# Gallus gallus RPL37A, Large ribosomal subunit protein eL43

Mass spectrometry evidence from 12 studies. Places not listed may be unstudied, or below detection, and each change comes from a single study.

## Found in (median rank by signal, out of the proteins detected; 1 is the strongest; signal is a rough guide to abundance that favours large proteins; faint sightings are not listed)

  skeletal muscle — #250 of 1000 (1 study)
  egg tooth — #330 of 1400 (1 study)
  liver — #590 of 3300 (2 studies, 290 to 890)
  upper beak epithelium — #420 of 1500 (1 study)
  midbrain — #880 of 5800 (1 study)
  bursa of Fabricius (Gallus gallus with Reticuloendotheliosis virus) — #980 of 5600 (1 study)
  chondrogenic micromass culture — #1200 of 5900 (1 study)
  embryonic fibroblasts — #860 of 2300 (1 study)
  brain — #1700 of 6300 (1 study)
  DT40 cells — #1600 of 5100 (2 studies, 580 to 2600)
  DF-1 cells (Gallus gallus with Infectious bursal disease virus) — #1400 of 2900 (1 study)
  DF-1 cells — #1800 of 2800 (1 study)

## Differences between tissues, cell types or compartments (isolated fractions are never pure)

  migrasomes (collagen) vs cell body — Gallus gallus embryo cells — 2.2× higher (n=3)